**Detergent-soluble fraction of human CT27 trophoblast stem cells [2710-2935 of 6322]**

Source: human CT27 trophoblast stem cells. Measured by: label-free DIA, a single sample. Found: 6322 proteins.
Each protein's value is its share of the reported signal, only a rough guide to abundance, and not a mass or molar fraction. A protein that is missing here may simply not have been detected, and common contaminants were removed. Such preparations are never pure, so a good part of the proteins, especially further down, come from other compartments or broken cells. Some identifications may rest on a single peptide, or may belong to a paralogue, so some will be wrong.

SLC7A11 (Cystine/glutamate transporter): 46 ppm, usual location: cell membrane and cell projection; PWP1 (Periodic tryptophan protein 1 homolog): 46 ppm, usual location: nucleus and nucleolus; BABAM2 (BRISC and BRCA1-A complex member 2): 46 ppm, usual location: cytoplasm and nucleus; SWAP70 (Switch-associated protein 70): 46 ppm, usual location: cytoplasm and cell membrane; RIDA (2-iminobutanoate/2-iminopropanoate deaminase): 46 ppm, usual location: cytoplasm and nucleus; L1RE1 (LINE-1 retrotransposable element ORF1 protein): 46 ppm, usual location: nucleus and nucleolus; SENP5 (Sentrin-specific protease 5): 46 ppm, usual location: nucleus and nucleolus; SERINC1 (Serine incorporator 1): 46 ppm, usual location: endoplasmic reticulum; NDUFA3 (NADH dehydrogenase [ubiquinone] 1 alpha subcomplex subunit 3): 46 ppm, usual location: mitochondrion; CARM1 (Histone-arginine methyltransferase CARM1): 46 ppm, usual location: nucleus and cytoplasm; NUDT9 (ADP-ribose pyrophosphatase, mitochondrial): 46 ppm, usual location: mitochondrion; CMAS (N-acylneuraminate cytidylyltransferase): 46 ppm, usual location: nucleus; EXT2 (Exostosin-2): 46 ppm, usual location: Golgi and endoplasmic reticulum; PTPRF (Receptor-type tyrosine-protein phosphatase F): 46 ppm, usual location: membrane.
PIGG (GPI ethanolamine phosphate transferase 2, catalytic subunit): 46 ppm, usual location: endoplasmic reticulum; CMPK1 (UMP-CMP kinase): 46 ppm, usual location: nucleus and cytoplasm; MGAT3 (Beta-1,4-mannosyl-glycoprotein 4-beta-N-acetylglucosaminyltransferase): 46 ppm, usual location: Golgi; EIF3M (Eukaryotic translation initiation factor 3 subunit M): 46 ppm, usual location: cytoplasm; NSA2 (Ribosome biogenesis protein NSA2 homolog): 46 ppm, usual location: nucleus and nucleolus; PSME3IP1 (PSME3-interacting protein): 46 ppm, usual location: nucleus; GSPT1 (Eukaryotic peptide chain release factor GTP-binding subunit ERF3A): 46 ppm; MPDU1 (Mannose-P-dolichol utilization defect 1 protein): 46 ppm, usual location: membrane; CERS5 (Ceramide synthase 5): 46 ppm, usual location: endoplasmic reticulum; SLC38A9 (Neutral amino acid transporter 9): 46 ppm, usual location: lysosome and late endosome membrane; DDT (D-dopachrome decarboxylase): 46 ppm, usual location: cytoplasm; SELENOH (Selenoprotein H): 46 ppm; TMEM179B (Transmembrane protein 179B): 45 ppm, usual location: membrane; VTA1 (Vacuolar protein sorting-associated protein VTA1 homolog): 45 ppm, usual location: cytoplasm and endosome membrane.
COX16 (Cytochrome c oxidase assembly protein COX16 homolog, mitochondrial): 45 ppm, usual location: mitochondrion; AKAP1 (A-kinase anchor protein 1, mitochondrial): 45 ppm, usual location: mitochondrion; NME6 (Nucleoside diphosphate kinase 6): 45 ppm; ARF6 (ADP-ribosylation factor 6): 45 ppm, usual location: cytoplasm and cytosol; RIOX1 (Ribosomal oxygenase 1): 45 ppm, usual location: nucleus and nucleolus; NFYB (Nuclear transcription factor Y subunit beta): 45 ppm, usual location: nucleus; PTBP3 (Polypyrimidine tract-binding protein 3): 45 ppm; GNL2 (Nucleolar GTP-binding protein 2): 45 ppm, usual location: nucleus and nucleolus; FAH (Fumarylacetoacetase): 45 ppm; ZDHHC13 (Palmitoyltransferase ZDHHC13): 45 ppm, usual location: Golgi and cytoplasmic vesicle membrane; SNX12 (Sorting nexin-12): 45 ppm, usual location: membrane; MRPL3 (Large ribosomal subunit protein uL3m): 45 ppm, usual location: mitochondrion; TNPO3 (Transportin-3): 45 ppm, usual location: nucleus and cytoplasm; PPP5C (Serine/threonine-protein phosphatase 5): 45 ppm, usual location: nucleus and cytoplasm.
PLPP3 (Phospholipid phosphatase 3): 45 ppm, usual location: cell membrane and basolateral cell membrane; JMJD6 (Bifunctional arginine demethylase and lysyl-hydroxylase JMJD6): 45 ppm, usual location: nucleus and nucleoplasm; IPO4 (Importin-4): 45 ppm, usual location: cytoplasm and nucleus; TDRP (Testis development-related protein): 45 ppm, usual location: nucleus and cytoplasm; ARL6IP6 (ADP-ribosylation factor-like protein 6-interacting protein 6): 45 ppm, usual location: nucleus; PTGR2 (Prostaglandin reductase 2): 45 ppm, usual location: cytoplasm; ATAD2B (ATPase family AAA domain-containing protein 2B): 45 ppm, usual location: nucleus; ADK (Adenosine kinase): 45 ppm, usual location: nucleus and cytoplasm; SPECC1L (Cytospin-A): 45 ppm, usual location: cytoplasm and cytoskeleton; NAXE (NAD(P)H-hydrate epimerase): 45 ppm, usual location: mitochondrion and secreted; SCYL2 (SCY1-like protein 2): 45 ppm, usual location: cytoplasmic vesicle and clathrin-coated vesicle; PPP4C (Serine/threonine-protein phosphatase 4 catalytic subunit): 44 ppm, usual location: cytoplasm and nucleus; BPNT2 (Golgi-resident adenosine 3',5'-bisphosphate 3'-phosphatase): 44 ppm, usual location: Golgi; FAHD2A (Oxaloacetate tautomerase FAHD2A, mitochondrial): 44 ppm, usual location: mitochondrion.
PBXIP1 (Pre-B-cell leukemia transcription factor-interacting protein 1): 44 ppm, usual location: cytoplasm and cytoskeleton; YTHDC1 (YTH domain-containing protein 1): 44 ppm, usual location: nucleus; PIP5K1A (Phosphatidylinositol 4-phosphate 5-kinase type-1 alpha): 44 ppm, usual location: cell membrane and cytoplasm; COX15 (Heme A synthase COX15): 44 ppm, usual location: mitochondrion; UHRF1 (E3 ubiquitin-protein ligase UHRF1): 44 ppm, usual location: nucleus; HPRT1 (Hypoxanthine-guanine phosphoribosyltransferase): 44 ppm, usual location: cytoplasm; DDX51 (ATP-dependent RNA helicase DDX51): 44 ppm, usual location: nucleus and nucleolus; CCDC137 (Coiled-coil domain-containing protein 137): 44 ppm, usual location: chromosome; ACOX3 (Peroxisomal acyl-coenzyme A oxidase 3): 44 ppm, usual location: peroxisome; THEM6 (Protein THEM6): 44 ppm, usual location: secreted; SAP130 (Histone deacetylase complex subunit SAP130): 44 ppm, usual location: nucleus; NDC1 (Nucleoporin NDC1): 44 ppm, usual location: nucleus and nuclear pore complex; CLIC3 (Chloride intracellular channel protein 3): 44 ppm, usual location: nucleus and membrane; UFSP2 (Ufm1-specific protease 2): 44 ppm, usual location: endoplasmic reticulum and cytoplasm.
TMEM70 (Transmembrane protein 70, mitochondrial): 44 ppm, usual location: mitochondrion; MED4 (Mediator of RNA polymerase II transcription subunit 4): 44 ppm, usual location: nucleus; PPP1R14B (Protein phosphatase 1 regulatory subunit 14B): 44 ppm, usual location: cytoplasm; RMDN1 (Regulator of microtubule dynamics protein 1): 44 ppm, usual location: cytoplasm and cytoskeleton; MED16 (Mediator of RNA polymerase II transcription subunit 16): 44 ppm, usual location: nucleus; MED15 (Mediator of RNA polymerase II transcription subunit 15): 44 ppm, usual location: cytoplasm and nucleus; DNAJC10 (DnaJ homolog subfamily C member 10): 44 ppm, usual location: endoplasmic reticulum; PCK2 (Phosphoenolpyruvate carboxykinase [GTP], mitochondrial): 44 ppm, usual location: mitochondrion; RMDN3 (Regulator of microtubule dynamics protein 3): 44 ppm, usual location: mitochondrion and cytoplasm; JPH2 (Junctophilin-2): 44 ppm, usual location: cell membrane and sarcoplasmic reticulum membrane; MLF2 (Myeloid leukemia factor 2): 44 ppm, usual location: cytoplasm and nucleus; EXOC7 (Exocyst complex component 7): 44 ppm, usual location: cytoplasm and cytosol; RNPEP (Aminopeptidase B): 44 ppm, usual location: secreted; PALS2 (Protein PALS2): 44 ppm, usual location: membrane.
METTL3 (N(6)-adenosine-methyltransferase catalytic subunit METTL3): 44 ppm, usual location: nucleus and cytoplasm; TMEM192 (Transmembrane protein 192): 44 ppm, usual location: lysosome and late endosome; HTATSF1 (17S U2 SnRNP complex component HTATSF1): 43 ppm, usual location: nucleus and chromosome; GALNT3 (Polypeptide N-acetylgalactosaminyltransferase 3): 43 ppm, usual location: Golgi; YIF1B (Protein YIF1B): 43 ppm, usual location: endoplasmic reticulum and Golgi; MFAP1 (Microfibrillar-associated protein 1): 43 ppm, usual location: nucleus; WASHC3 (WASH complex subunit 3): 43 ppm, usual location: early endosome; SMNDC1 (Survival of motor neuron-related-splicing factor 30): 43 ppm, usual location: nucleus and cajal body; CDC27 (Cell division cycle protein 27 homolog): 43 ppm, usual location: nucleus and cytoplasm; OGFR (Opioid growth factor receptor): 43 ppm, usual location: cytoplasm and nucleus; ADD2 (Beta-adducin): 43 ppm, usual location: cytoplasm and cytoskeleton; PLPBP (Pyridoxal phosphate homeostasis protein): 43 ppm; PPP1R9B (Neurabin-2): 43 ppm, usual location: cytoplasm and cytoskeleton; GPAA1 (GPI-anchor transamidase component GPAA1): 43 ppm, usual location: endoplasmic reticulum.
POLR1E (DNA-directed RNA polymerase I subunit RPA49): 43 ppm, usual location: nucleus and nucleolus; FDX2 (Ferredoxin-2, mitochondrial): 43 ppm, usual location: mitochondrion; BCKDHB (2-oxoisovalerate dehydrogenase subunit beta, mitochondrial): 43 ppm, usual location: mitochondrion; CDK12 (Cyclin-dependent kinase 12): 43 ppm, usual location: nucleus; HSPB8 (Heat shock protein beta-8): 43 ppm, usual location: cytoplasm and nucleus; DNAJC13 (DnaJ homolog subfamily C member 13): 43 ppm, usual location: early endosome and early endosome membrane; TOM1 (Target of Myb1 membrane trafficking protein): 43 ppm, usual location: cytoplasm and endosome membrane; CHMP1A (Charged multivesicular body protein 1a): 43 ppm, usual location: cytoplasm and endosome membrane; SLC17A5 (Sialin): 43 ppm, usual location: basolateral cell membrane and cytoplasmic vesicle; SUGP1 (SURP and G-patch domain-containing protein 1): 43 ppm, usual location: nucleus; SP6 (Transcription factor Sp6): 43 ppm, usual location: nucleus; TEX264 (Testis-expressed protein 264): 43 ppm, usual location: endoplasmic reticulum and cytoplasmic vesicle; RRAS (Ras-related protein R-Ras): 43 ppm, usual location: cell membrane; SLC11A2 (Natural resistance-associated macrophage protein 2): 43 ppm, usual location: early endosome membrane and apical cell membrane.
ATP6V0A1 (V-type proton ATPase 116 kDa subunit a 1): 43 ppm, usual location: cytoplasmic vesicle and clathrin-coated vesicle membrane; TFG (Protein TFG): 43 ppm, usual location: endoplasmic reticulum; TMEM184C (Transmembrane protein 184C): 43 ppm, usual location: membrane; FMNL2 (Formin-like protein 2): 43 ppm, usual location: cytoplasm; TAMM41 (Phosphatidate cytidylyltransferase, mitochondrial): 43 ppm, usual location: mitochondrion; TP53I11 (Tumor protein p53-inducible protein 11): 43 ppm, usual location: membrane; MIEF1 (Mitochondrial ribosome and complex I assembly factor AltMIEF1): 43 ppm, usual location: mitochondrion; CD55 (Complement decay-accelerating factor): 42 ppm, usual location: cell membrane and secreted; PIGT (GPI-anchor transamidase component PIGT): 42 ppm, usual location: endoplasmic reticulum; ROCK1 (Rho-associated protein kinase 1): 42 ppm, usual location: cytoplasm and cytoskeleton; QDPR (Dihydropteridine reductase): 42 ppm; DAB2IP (Disabled homolog 2-interacting protein): 42 ppm, usual location: cytoplasm and cell membrane; PSMD5 (26S proteasome non-ATPase regulatory subunit 5): 42 ppm; BRI3BP (BRI3-binding protein): 42 ppm, usual location: mitochondrion.
STARD10 (START domain-containing protein 10): 42 ppm, usual location: cell projection and cilium; FAM8A1 (Protein FAM8A1): 42 ppm, usual location: membrane; VPS11 (Vacuolar protein sorting-associated protein 11 homolog): 42 ppm, usual location: endosome and late endosome membrane; STX6 (Syntaxin-6): 42 ppm, usual location: Golgi and recycling endosome membrane; HSPG2 (Basement membrane-specific heparan sulfate proteoglycan core protein): 42 ppm, usual location: secreted and extracellular space; VIRMA (Protein virilizer homolog): 42 ppm, usual location: nucleus and nucleoplasm; RPF2 (Ribosome production factor 2 homolog): 42 ppm, usual location: nucleus and nucleolus; LRBA (Lipopolysaccharide-responsive and beige-like anchor protein): 42 ppm, usual location: cell membrane and endoplasmic reticulum; CCNY (Cyclin-Y): 42 ppm, usual location: cell membrane and nucleus; UBA3 (NEDD8-activating enzyme E1 catalytic subunit): 42 ppm; PPP2R5E (Serine/threonine-protein phosphatase 2A 56 kDa regulatory subunit epsilon isoform): 42 ppm, usual location: cytoplasm; MED8 (Mediator of RNA polymerase II transcription subunit 8): 42 ppm, usual location: nucleus; PSMG1 (Proteasome assembly chaperone 1): 42 ppm, usual location: cytoplasm and endoplasmic reticulum; KHDRBS3 (KH domain-containing, RNA-binding, signal transduction-associated protein 3): 42 ppm, usual location: nucleus.
GGCX (Vitamin K-dependent gamma-carboxylase): 42 ppm, usual location: endoplasmic reticulum; MAP7D1 (MAP7 domain-containing protein 1): 42 ppm, usual location: cytoplasm and cytoskeleton; IGSF3 (Immunoglobulin superfamily member 3): 42 ppm, usual location: membrane; COMMD5 (COMM domain-containing protein 5): 42 ppm, usual location: cytoplasm and nucleus; REXO2 (Oligoribonuclease, mitochondrial): 42 ppm, usual location: mitochondrion and cytoplasm; GNPTG (N-acetylglucosamine-1-phosphotransferase subunit gamma): 42 ppm, usual location: secreted and Golgi; EPN1 (Epsin-1): 42 ppm, usual location: cytoplasm and cell membrane; PDLIM3 (PDZ and LIM domain protein 3): 42 ppm, usual location: cytoplasm and myofibril; PEA15 (Astrocytic phosphoprotein PEA-15): 42 ppm, usual location: cytoplasm; TMEM41A (Transmembrane protein 41A): 42 ppm, usual location: membrane; SP3 (Transcription factor Sp3): 42 ppm, usual location: nucleus and pml body; FAM210A (Protein FAM210A): 42 ppm, usual location: membrane and mitochondrion; TIPRL (TIP41-like protein): 42 ppm, usual location: cytoplasm; CCKBR (Gastrin/cholecystokinin type B receptor): 42 ppm, usual location: cell membrane.
TSPAN13 (Tetraspanin-13): 42 ppm, usual location: membrane; SETD3 (Actin-histidine N-methyltransferase): 42 ppm, usual location: cytoplasm and nucleus; UBE2F (NEDD8-conjugating enzyme UBE2F): 41 ppm; RPUSD3 (Mitochondrial mRNA pseudouridine synthase RPUSD3): 41 ppm, usual location: mitochondrion; CRNKL1 (Crooked neck-like protein 1): 41 ppm, usual location: nucleus; NAA50 (N-alpha-acetyltransferase 50): 41 ppm, usual location: cytoplasm and nucleus; CHID1 (Chitinase domain-containing protein 1): 41 ppm, usual location: secreted and lysosome; MED24 (Mediator of RNA polymerase II transcription subunit 24): 41 ppm, usual location: nucleus; ASCC3 (Activating signal cointegrator 1 complex subunit 3): 41 ppm, usual location: nucleus and cytoplasm; GSPT2 (Eukaryotic peptide chain release factor GTP-binding subunit ERF3B): 41 ppm, usual location: cytoplasm; GFM2 (Ribosome-releasing factor 2, mitochondrial): 41 ppm, usual location: mitochondrion; RBM34 (RNA-binding protein 34): 41 ppm, usual location: nucleus and nucleolus; TIGAR (Fructose-2,6-bisphosphatase TIGAR): 41 ppm, usual location: cytoplasm and nucleus; TACC3 (Transforming acidic coiled-coil-containing protein 3): 41 ppm, usual location: cytoplasm and cytoskeleton.
EPS15 (Epidermal growth factor receptor substrate 15): 41 ppm, usual location: cytoplasm and cell membrane; CD44 (CD44 antigen): 41 ppm, usual location: cell membrane and cell projection; TMA7 (Translation machinery-associated protein 7): 41 ppm; INTS3 (Integrator complex subunit 3): 41 ppm, usual location: nucleus and cytoplasm; SART3 (Spliceosome associated factor 3, U4/U6 recycling protein): 41 ppm, usual location: nucleus and nucleoplasm; LRCH1 (Leucine-rich repeat and calponin homology domain-containing protein 1): 41 ppm, usual location: cytoplasm; PCCA (Propionyl-CoA carboxylase alpha chain, mitochondrial): 41 ppm, usual location: mitochondrion; POLR2L (DNA-directed RNA polymerases I, II, and III subunit RPABC5): 41 ppm, usual location: nucleus and nucleolus; STK10 (Serine/threonine-protein kinase 10): 41 ppm, usual location: cell membrane; MDN1 (Midasin): 41 ppm, usual location: nucleus and nucleolus; SMARCD1 (SWI/SNF-related matrix-associated actin-dependent regulator of chromatin subfamily D member 1): 41 ppm, usual location: nucleus; ADD3 (Gamma-adducin): 41 ppm, usual location: cytoplasm and cytoskeleton; ATP7B (Copper-transporting ATPase 2): 41 ppm, usual location: Golgi and late endosome; RBM22 (Pre-mRNA-splicing factor RBM22): 41 ppm, usual location: nucleus and cytoplasm.
TRA2B (Transformer-2 protein homolog beta): 41 ppm, usual location: nucleus; NDUFB2 (NADH dehydrogenase [ubiquinone] 1 beta subcomplex subunit 2, mitochondrial): 41 ppm, usual location: mitochondrion; NCAPH (Condensin complex subunit 2): 41 ppm, usual location: nucleus and cytoplasm; GOLGA4 (Golgin subfamily A member 4): 41 ppm, usual location: cytoplasm and Golgi; ITSN2 (Intersectin-2): 41 ppm, usual location: cytoplasm; PGLS (6-phosphogluconolactonase): 41 ppm, usual location: cytoplasm; BORCS5 (BLOC-1-related complex subunit 5): 41 ppm, usual location: lysosome; KIF2A (Kinesin-like protein KIF2A): 41 ppm, usual location: cytoplasm and cytoskeleton; PPM1B (Protein phosphatase 1B): 41 ppm, usual location: cytoplasm and cytosol; PAFAH1B1 (Platelet-activating factor acetylhydrolase IB subunit beta): 41 ppm, usual location: cytoplasm and cytoskeleton; CEP85L (Centrosomal protein of 85 kDa-like): 41 ppm, usual location: cytoplasm and cytoskeleton; PRR11 (Proline-rich protein 11): 41 ppm, usual location: cytoplasm and nucleus; UTP18 (U3 small nucleolar RNA-associated protein 18 homolog): 40 ppm, usual location: nucleus and nucleolus; NCAPD2 (Condensin complex subunit 1): 40 ppm, usual location: nucleus and cytoplasm.
REEP3 (Receptor expression-enhancing protein 3): 40 ppm, usual location: endoplasmic reticulum; PDP1 ([Pyruvate dehydrogenase [acetyl-transferring]]-phosphatase 1, mitochondrial): 40 ppm, usual location: mitochondrion; PML (Protein PML): 40 ppm, usual location: nucleus and nucleoplasm; MFSD1 (Lysosomal dipeptide transporter MFSD1): 40 ppm, usual location: lysosome; FHOD1 (FH1/FH2 domain-containing protein 1): 40 ppm, usual location: cytoplasm and cytoskeleton; ANLN (Anillin): 40 ppm, usual location: nucleus and cytoplasm; DNAJC9 (DnaJ homolog subfamily C member 9): 40 ppm, usual location: nucleus and cytoplasm; PRPS2 (Ribose-phosphate pyrophosphokinase 2): 40 ppm; ZBTB10 (Zinc finger and BTB domain-containing protein 10): 40 ppm, usual location: nucleus; IRGQ (Immunity-related GTPase family Q protein): 40 ppm, usual location: lysosome and cytoplasmic vesicle; ARFGAP3 (ADP-ribosylation factor GTPase-activating protein 3): 40 ppm, usual location: cytoplasm and Golgi; APOE (Apolipoprotein E): 40 ppm, usual location: secreted and extracellular space; UPP1 (Uridine phosphorylase 1): 40 ppm; SDC1 (Syndecan-1): 40 ppm, usual location: membrane and secreted.
PIP4K2C (Phosphatidylinositol 5-phosphate 4-kinase type-2 gamma): 40 ppm, usual location: endoplasmic reticulum and cytoplasm; FLAD1 (FAD synthase): 40 ppm, usual location: mitochondrion and cytoplasm; PUM3 (Pumilio homolog 3): 40 ppm, usual location: nucleus and nucleolus; SEMA4C (Semaphorin-4C): 40 ppm, usual location: postsynaptic density membrane and cytoplasmic vesicle; ERGIC2 (Endoplasmic reticulum-Golgi intermediate compartment protein 2): 40 ppm, usual location: endoplasmic reticulum and Golgi; UBR5 (E3 ubiquitin-protein ligase UBR5): 40 ppm, usual location: nucleus and cytoplasm; DTYMK (Thymidylate kinase): 40 ppm; PI4K2A (Phosphatidylinositol 4-kinase type 2-alpha): 40 ppm, usual location: Golgi and membrane raft; CCNK (Cyclin-K): 40 ppm, usual location: nucleus; RGS10 (Regulator of G-protein signaling 10): 40 ppm, usual location: cytoplasm and cytosol; PFN2 (Profilin-2): 40 ppm, usual location: cytoplasm and cytoskeleton; PCDH1 (Protocadherin-1): 40 ppm, usual location: cell junction and cell membrane; ARHGEF1 (Rho guanine nucleotide exchange factor 1): 40 ppm, usual location: cytoplasm and membrane; CRELD2 (Protein disulfide isomerase CRELD2): 40 ppm, usual location: endoplasmic reticulum.
UBE2S (Ubiquitin-conjugating enzyme E2 S): 40 ppm; AIDA (Axin interactor, dorsalization-associated protein): 40 ppm.